Title: Neurospora crassa rpn-5 (26S proteasome non-ATPase regulatory subunit 12)

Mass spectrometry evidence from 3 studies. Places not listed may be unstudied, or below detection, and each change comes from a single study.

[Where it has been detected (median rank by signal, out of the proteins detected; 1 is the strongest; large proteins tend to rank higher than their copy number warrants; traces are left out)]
  mycelium	no. 230 of 3600 (1 study)
  conidia	no. 310 of 3600 (1 study)
  cultured cells	no. 480 of 3200 (2 studies, 420 to 540)